Proteome of a combined Chlamydomonas reinhardtii and Mesorhizobium japonicum monoculture mix grown in continuous light [1-177 of 6738]

The green alga Chlamydomonas reinhardtii and the rhizobial bacterium Mesorhizobium japonicum were each grown alone for 36 h under continuous light, the bacterium with a small amount of sucrose. The two monocultures were then combined at a bacteria-to-algae ratio matching that of a true coculture. This mono-mix serves as a control that mimics the sample complexity of a coculture without any interaction between the partners. Proteins from both organisms were identified together from the whole-cell lysate of the mix.

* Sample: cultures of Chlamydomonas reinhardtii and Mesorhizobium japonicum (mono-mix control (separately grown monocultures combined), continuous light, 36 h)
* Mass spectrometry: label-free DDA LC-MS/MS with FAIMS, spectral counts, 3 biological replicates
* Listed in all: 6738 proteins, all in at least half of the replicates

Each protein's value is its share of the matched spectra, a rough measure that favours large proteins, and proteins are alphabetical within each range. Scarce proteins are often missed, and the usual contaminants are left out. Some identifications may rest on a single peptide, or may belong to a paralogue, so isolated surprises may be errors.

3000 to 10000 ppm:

| gene | protein |
| --- | --- |
| CHLREDRAFT_168484 | Small ribosomal subunit protein eS1 |
| CHLRE_02g080200v5 | transketolase |
| CHLRE_03g204250v5 | Adenosylhomocysteinase |
| CHLRE_06g263450v5 | Elongation factor Tu, chloroplastic |
| CHLRE_09g396213v5 | Uncharacterized protein |

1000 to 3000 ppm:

| gene | protein name | organism |
| --- | --- | --- |
| ABT | ADP,ATP carrier protein | Chlamydomonas reinhardtii |
| ahcY | Adenosylhomocysteinase | Mesorhizobium japonicum |
| ALDCHL | Fructose-bisphosphate aldolase 1, chloroplastic | Chlamydomonas reinhardtii |
| ATP2 | ATP synthase subunit beta, mitochondrial | Chlamydomonas reinhardtii |
| atpA | ATP synthase subunit alpha | Mesorhizobium japonicum |
| CHLRE_01g039300v5 | Polyadenylate-binding protein | Chlamydomonas reinhardtii |
| CHLRE_01g042750v5 | Aconitate hydratase, mitochondrial | Chlamydomonas reinhardtii |
| CHLRE_01g044800v5 | formate C-acetyltransferase | Chlamydomonas reinhardtii |
| CHLRE_02g076250v5 | Elongation factor G, chloroplastic | Chlamydomonas reinhardtii |
| CHLRE_02g097800v5 | ABC transporter, multidrug resistance associated protein | Chlamydomonas reinhardtii |
| CHLRE_02g101400v5 | Clathrin heavy chain | Chlamydomonas reinhardtii |
| CHLRE_02g143307v5 | Clp ATPase C-terminal domain-containing protein | Chlamydomonas reinhardtii |
| CHLRE_03g180750v5 | 5-methyltetrahydropteroyltriglutamate--homocysteine S-methyltransferase | Chlamydomonas reinhardtii |
| CHLRE_03g185550v5 | Sedoheptulose-1,7-bisphosphatase, chloroplastic | Chlamydomonas reinhardtii |
| CHLRE_04g217550v5 | Eukaryotic translation initiation factor 3 subunit C | Chlamydomonas reinhardtii |
| CHLRE_04g222700v5 | Elongation factor 3 | Chlamydomonas reinhardtii |
| CHLRE_04g231222v5 | SRCR domain-containing protein | Chlamydomonas reinhardtii |
| CHLRE_05g233800v5 | Glycine--tRNA ligase | Chlamydomonas reinhardtii |
| CHLRE_05g241950v5 | Uncharacterized protein | Chlamydomonas reinhardtii |
| CHLRE_06g250100v5 | Uncharacterized protein | Chlamydomonas reinhardtii |
| CHLRE_06g258700v5 | Uncharacterized protein | Chlamydomonas reinhardtii |
| CHLRE_06g269950v5 | Uncharacterized protein | Chlamydomonas reinhardtii |
| CHLRE_06g293950v5 | Serine hydroxymethyltransferase | Chlamydomonas reinhardtii |
| CHLRE_06g298650v5 | RNA helicase | Chlamydomonas reinhardtii |
| CHLRE_06g308250v5 | 40S ribosomal protein S4 | Chlamydomonas reinhardtii |
| CHLRE_07g319300v5 | Uncharacterized protein | Chlamydomonas reinhardtii |
| CHLRE_07g325500v5 | magnesium chelatase | Chlamydomonas reinhardtii |
| CHLRE_07g344400v5 | Phosphoglycerate dehydrogenase | Chlamydomonas reinhardtii |
| CHLRE_08g358580v5 | Carbamoyl phosphate synthase arginine-specific large chain, chloroplastic | Chlamydomonas reinhardtii |
| CHLRE_08g372100v5 | Uncharacterized protein | Chlamydomonas reinhardtii |
| CHLRE_09g386750v5 | Histidine kinase/HSP90-like ATPase domain-containing protein | Chlamydomonas reinhardtii |
| CHLRE_09g397697v5 | Large ribosomal subunit protein uL4 C-terminal domain-containing protein | Chlamydomonas reinhardtii |
| CHLRE_10g417700v5 | Uncharacterized protein | Chlamydomonas reinhardtii |
| CHLRE_10g434750v5 | Acetohydroxy-acid reductoisomerase | Chlamydomonas reinhardtii |
| CHLRE_10g452450v5 | Uncharacterized protein | Chlamydomonas reinhardtii |
| CHLRE_10g461050v5 | H(+)-transporting two-sector ATPase | Chlamydomonas reinhardtii |
| CHLRE_11g467770v5 | Phosphoglycerate kinase | Chlamydomonas reinhardtii |
| CHLRE_12g485800v5 | AAA+ ATPase domain-containing protein | Chlamydomonas reinhardtii |
| CHLRE_12g514050v5 | glutamate synthase (ferredoxin) | Chlamydomonas reinhardtii |
| CHLRE_12g516200v5 | Elongation factor Tu, chloroplastic | Chlamydomonas reinhardtii |
| CHLRE_12g534800v5 | Glycine cleavage system P protein | Chlamydomonas reinhardtii |
| CHLRE_12g552200v5 | Alpha-1,4 glucan phosphorylase | Chlamydomonas reinhardtii |
| CHLRE_13g592200v5 | glutamate synthase (NADH) | Chlamydomonas reinhardtii |
| CHLRE_17g746997v5 | alcohol dehydrogenase | Chlamydomonas reinhardtii |
| dnaK | Chaperone protein DnaK | Mesorhizobium japonicum |
| fusA | Elongation factor G | Mesorhizobium japonicum |
| GAPA | Glyceraldehyde-3-phosphate dehydrogenase A, chloroplastic | Chlamydomonas reinhardtii |
| Lhcb4 | Chlorophyll a-b binding protein CP29 | Chlamydomonas reinhardtii |
| metE | 5-methyltetrahydropteroyltriglutamate--homocysteine methyltransferase | Mesorhizobium japonicum |
| METM | S-adenosylmethionine synthase | Chlamydomonas reinhardtii |
| pnp | Polyribonucleotide nucleotidyltransferase | Mesorhizobium japonicum |
| PRKA | Phosphoribulokinase, chloroplastic | Chlamydomonas reinhardtii |
| psaD | Photosystem I reaction center subunit II, chloroplastic | Chlamydomonas reinhardtii |
| PSBP | Oxygen-evolving enhancer protein 2, chloroplastic | Chlamydomonas reinhardtii |
| PSBQ | Oxygen-evolving enhancer protein 3, chloroplastic | Chlamydomonas reinhardtii |
| Q9STD3 | Calreticulin | Chlamydomonas reinhardtii |
| RBCS1 | Ribulose bisphosphate carboxylase small subunit, chloroplastic 1 | Chlamydomonas reinhardtii |
| rpoB | DNA-directed RNA polymerase subunit beta | Mesorhizobium japonicum |
| rpoC | DNA-directed RNA polymerase subunit beta' | Mesorhizobium japonicum |
| THI1 | Thiamine thiazole synthase, chloroplastic | Chlamydomonas reinhardtii |
| tig | Trigger factor | Mesorhizobium japonicum |
| tsf | Elongation factor Ts | Mesorhizobium japonicum |
| TUBA1 | Tubulin alpha-1 chain | Chlamydomonas reinhardtii |
| TUBB1 | Tubulin beta-1/beta-2 chain | Chlamydomonas reinhardtii |

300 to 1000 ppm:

| id | description | matched species |
| --- | --- | --- |
| ATPD | ATP synthase delta chain, chloroplastic | Chlamydomonas reinhardtii |
| CHLRE_01g004300v5 | Asparagine synthetase [glutamine-hydrolyzing] | Chlamydomonas reinhardtii |
| CHLRE_01g015600v5 | TOG domain-containing protein | Chlamydomonas reinhardtii |
| CHLRE_01g016050v5 | MPN domain-containing protein | Chlamydomonas reinhardtii |
| CHLRE_01g020918v5 | Peptidase M16C associated domain-containing protein | Chlamydomonas reinhardtii |
| CHLRE_01g027000v5 | Uncharacterized protein | Chlamydomonas reinhardtii |
| CHLRE_01g047750v5 | 60S ribosomal protein L18a | Chlamydomonas reinhardtii |
| CHLRE_01g050950v5 | Geranylgeranyl diphosphate reductase, chloroplastic | Chlamydomonas reinhardtii |
| CHLRE_02g076350v5 | Vacuolar proton pump subunit B | Chlamydomonas reinhardtii |
| CHLRE_02g080700v5 | Uncharacterized protein | Chlamydomonas reinhardtii |
| CHLRE_02g081050v5 | Flagellar associated protein | Chlamydomonas reinhardtii |
| CHLRE_02g090850v5 | Clp R domain-containing protein | Chlamydomonas reinhardtii |
| CHLRE_02g091050v5 | Delta-aminolevulinic acid dehydratase | Chlamydomonas reinhardtii |
| CHLRE_02g097900v5 | Aspartate aminotransferase | Chlamydomonas reinhardtii |
| CHLRE_02g101350v5 | Ribosomal protein | Chlamydomonas reinhardtii |
| CHLRE_02g102250v5 | 40S ribosomal protein S3 | Chlamydomonas reinhardtii |
| CHLRE_02g141400v5 | phosphoenolpyruvate carboxykinase (ATP) | Chlamydomonas reinhardtii |
| CHLRE_02g143200v5 | Alanine--tRNA ligase | Chlamydomonas reinhardtii |
| CHLRE_03g175400v5 | Glucose-6-phosphate isomerase | Chlamydomonas reinhardtii |
| CHLRE_03g190100v5 | Eukaryotic translation initiation factor 3 subunit B | Chlamydomonas reinhardtii |
| CHLRE_03g190500v5 | Glucosidase II subunit alpha | Chlamydomonas reinhardtii |
| CHLRE_03g206600v5 | dihydroxy-acid dehydratase | Chlamydomonas reinhardtii |
| CHLRE_04g213250v5 | Uncharacterized protein | Chlamydomonas reinhardtii |
| CHLRE_04g223300v5 | Uncharacterized protein | Chlamydomonas reinhardtii |
| CHLRE_05g242858v5 | Uncharacterized protein | Chlamydomonas reinhardtii |
| CHLRE_05g245950v5 | Dynamin-related GTPase | Chlamydomonas reinhardtii |
| CHLRE_06g250902v5 | methionine synthase | Chlamydomonas reinhardtii |
| CHLRE_06g258733v5 | 2-isopropylmalate synthase | Chlamydomonas reinhardtii |
| CHLRE_06g269050v5 | NAD(P)-binding domain-containing protein | Chlamydomonas reinhardtii |
| CHLRE_06g272050v5 | phosphoglycerate mutase (2,3-diphosphoglycerate-independent) | Chlamydomonas reinhardtii |
| CHLRE_06g272800v5 | 40S ribosomal protein S8 | Chlamydomonas reinhardtii |
| CHLRE_06g278185v5 | UDP-glucose 6-dehydrogenase | Chlamydomonas reinhardtii |
| CHLRE_06g278210v5 | phosphoglucomutase (alpha-D-glucose-1,6-bisphosphate-dependent) | Chlamydomonas reinhardtii |
| CHLRE_06g278255v5 | Uncharacterized protein | Chlamydomonas reinhardtii |
| CHLRE_06g282000v5 | starch synthase | Chlamydomonas reinhardtii |
| CHLRE_06g282800v5 | isocitrate lyase | Chlamydomonas reinhardtii |
| CHLRE_06g293582v5 | Leucine--tRNA ligase | Chlamydomonas reinhardtii |
| CHLRE_06g294650v5 | alanine--glyoxylate transaminase | Chlamydomonas reinhardtii |
| CHLRE_06g306300v5 | Mg-protoporphyrin IX chelatase | Chlamydomonas reinhardtii |
| CHLRE_07g337650v5 | Pyruvate dehydrogenase E1 component subunit alpha | Chlamydomonas reinhardtii |
| CHLRE_07g339150v5 | Uncharacterized protein | Chlamydomonas reinhardtii |
| CHLRE_07g340350v5 | Uncharacterized protein | Chlamydomonas reinhardtii |
| CHLRE_07g353450v5 | Acetyl-coenzyme A synthetase | Chlamydomonas reinhardtii |
| CHLRE_08g359350v5 | Biotin carboxylase | Chlamydomonas reinhardtii |
| CHLRE_08g364800v5 | phosphoribosylformylglycinamidine synthase | Chlamydomonas reinhardtii |
| CHLRE_08g365692v5 | Uncharacterized protein | Chlamydomonas reinhardtii |
| CHLRE_09g386400v5 | E1 ubiquitin-activating enzyme | Chlamydomonas reinhardtii |
| CHLRE_09g386758v5 | Acetolactate synthase | Chlamydomonas reinhardtii |
| CHLRE_09g393200v5 | Uncharacterized protein | Chlamydomonas reinhardtii |
| CHLRE_09g403800v5 | Uncharacterized protein | Chlamydomonas reinhardtii |
| CHLRE_09g416050v5 | argininosuccinate synthase | Chlamydomonas reinhardtii |
| CHLRE_10g427700v5 | RNA helicase | Chlamydomonas reinhardtii |
| CHLRE_10g429100v5 | proline--tRNA ligase | Chlamydomonas reinhardtii |
| CHLRE_10g430501v5 | PB1 domain-containing protein | Chlamydomonas reinhardtii |
| CHLRE_10g451950v5 | Aminotransferase class I/classII large domain-containing protein | Chlamydomonas reinhardtii |
| CHLRE_11g477850v5 | Uncharacterized protein | Chlamydomonas reinhardtii |
| CHLRE_11g477950v5 | ADP-ribosylglycohydrolase | Chlamydomonas reinhardtii |
| CHLRE_11g478800v5 | Uncharacterized protein | Chlamydomonas reinhardtii |
| CHLRE_12g483950v5 | Malate dehydrogenase | Chlamydomonas reinhardtii |
| CHLRE_12g490350v5 | 4-hydroxy-3-methylbut-2-en-1-yl diphosphate synthase (ferredoxin), chloroplastic | Chlamydomonas reinhardtii |
| CHLRE_12g494050v5 | Large ribosomal subunit protein uL6 alpha-beta domain-containing protein | Chlamydomonas reinhardtii |
| CHLRE_12g508250v5 | USP domain-containing protein | Chlamydomonas reinhardtii |
| CHLRE_12g508750v5 | Chlorophyll a-b binding protein, chloroplastic | Chlamydomonas reinhardtii |
| CHLRE_12g513200v5 | phosphopyruvate hydratase | Chlamydomonas reinhardtii |
| CHLRE_12g517900v5 | Protein translocase subunit SecA | Chlamydomonas reinhardtii |
| CHLRE_12g519100v5 | acetyl-CoA carboxytransferase | Chlamydomonas reinhardtii |
| CHLRE_12g520500v5 | 60S acidic ribosomal protein P0 | Chlamydomonas reinhardtii |
| CHLRE_12g523850v5 | mitochondrial processing peptidase | Chlamydomonas reinhardtii |
| CHLRE_12g526800v5 | 6-phosphogluconate dehydrogenase, decarboxylating | Chlamydomonas reinhardtii |
| CHLRE_12g528000v5 | CBS domain-containing protein | Chlamydomonas reinhardtii |
| CHLRE_12g535950v5 | Uncharacterized protein | Chlamydomonas reinhardtii |
| CHLRE_12g537100v5 | valine--tRNA ligase | Chlamydomonas reinhardtii |
| CHLRE_12g537200v5 | 2-oxoglutarate dehydrogenase, mitochondrial | Chlamydomonas reinhardtii |
| CHLRE_13g564250v5 | Eukaryotic translation initiation factor 3 subunit A | Chlamydomonas reinhardtii |
| CHLRE_13g565850v5 | Coatomer subunit alpha | Chlamydomonas reinhardtii |
| CHLRE_14g619133v5 | Succinate dehydrogenase [ubiquinone] flavoprotein subunit, mitochondrial | Chlamydomonas reinhardtii |
| CHLRE_14g621450v5 | Large ribosomal subunit protein uL18 C-terminal eukaryotes domain-containing protein | Chlamydomonas reinhardtii |
| CHLRE_16g651750v5 | isoleucine--tRNA ligase | Chlamydomonas reinhardtii |
| CHLRE_16g658650v5 | Myosin heavy chain | Chlamydomonas reinhardtii |
| CHLRE_16g696000v5 | Uncharacterized protein | Chlamydomonas reinhardtii |
| CHLRE_17g719000v5 | RNA helicase | Chlamydomonas reinhardtii |
| CHLRE_17g720050v5 | AAA+ ATPase domain-containing protein | Chlamydomonas reinhardtii |
| CHLRE_17g721500v5 | Starch synthase, chloroplastic/amyloplastic | Chlamydomonas reinhardtii |
| CHLRE_17g744147v5 | Uncharacterized protein | Chlamydomonas reinhardtii |
| CHLRE_18g749447v5 | ACT domain-containing protein | Chlamydomonas reinhardtii |
| CHLRE_18g750047v5 | Uncharacterized protein | Chlamydomonas reinhardtii |
| GBLP | Small ribosomal subunit protein RACK1 | Chlamydomonas reinhardtii |
| groEL3 | Chaperonin GroEL 3 | Mesorhizobium japonicum |
| GSA | Glutamate-1-semialdehyde 2,1-aminomutase, chloroplastic | Chlamydomonas reinhardtii |
| katG | Catalase-peroxidase | Mesorhizobium japonicum |
| P52908 | 14-3-3-like protein | Chlamydomonas reinhardtii |
| P53498 | Actin | Chlamydomonas reinhardtii |
| PETE | Plastocyanin, chloroplastic | Chlamydomonas reinhardtii |
| PETs | Polyprotein of EF-Ts, chloroplastic | Chlamydomonas reinhardtii |
| PORA | Protochlorophyllide reductase, chloroplastic | Chlamydomonas reinhardtii |
| PSAH | Photosystem I reaction center subunit VI, chloroplastic | Chlamydomonas reinhardtii |
| RPS14 | Small ribosomal subunit protein uS11 | Chlamydomonas reinhardtii |
| rpsG | Small ribosomal subunit protein uS7 | Mesorhizobium japonicum |
| secA | Protein translocase subunit SecA | Mesorhizobium japonicum |
| WP_010909215.1 | ribonuclease E/G | Mesorhizobium japonicum |
| WP_010909332.1 | pyruvate dehydrogenase complex E1 component subunit beta | Mesorhizobium japonicum |
| WP_010909958.1 | NAD-dependent succinate-semialdehyde dehydrogenase | Mesorhizobium japonicum |
| WP_010910408.1 | ABC transporter substrate-binding protein | Mesorhizobium japonicum |
| WP_010911362.1 | glutamate synthase large subunit | Mesorhizobium japonicum |
| WP_010912007.1 | thiamine ABC transporter substrate binding subunit | Mesorhizobium japonicum |
| WP_010912083.1 | pyruvate carboxylase | Mesorhizobium japonicum |
| WP_010914974.1 | peptide ABC transporter substrate-binding protein | Mesorhizobium japonicum |
| WP_044550230.1 | ABC transporter substrate-binding protein | Mesorhizobium japonicum |

Algal proteins dominate the top of the list: chloroplast translation factors, Calvin-cycle enzymes such as transketolase, GAPA, phosphoglycerate kinase and aldolase, oxygen-evolving enhancer proteins, and methionine-cycle enzymes (adenosylhomocysteinase, methionine synthase, S-adenosylmethionine synthase). Bacterial core machinery also ranks highly, including elongation factors G and Ts, trigger factor, RNA polymerase beta and beta' subunits and polynucleotide phosphorylase. Abundance is estimated from spectral counts, which favour large proteins, so small abundant proteins may rank lower than their true amounts.